== Equus caballus ubiquitin family domain containing 1 (UBFD1) [ENSECAP00000010768] ==

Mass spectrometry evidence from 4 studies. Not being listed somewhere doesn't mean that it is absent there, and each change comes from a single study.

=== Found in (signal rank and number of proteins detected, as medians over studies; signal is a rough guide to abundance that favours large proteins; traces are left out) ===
  myofibroblasts: rank 1000 of 3200 (1 study)
  articular cartilage: rank 1400 of 3000 (1 study)
  left atrium: rank 2200 of 4500 (1 study)
  right ventricle: rank 2200 of 4600 (1 study)
  left ventricle: rank 2200 of 4500 (1 study)
  right atrium: rank 2800 of 4800 (1 study)
  superficial digital flexor tendon: rank 2700 of 4600 (1 study)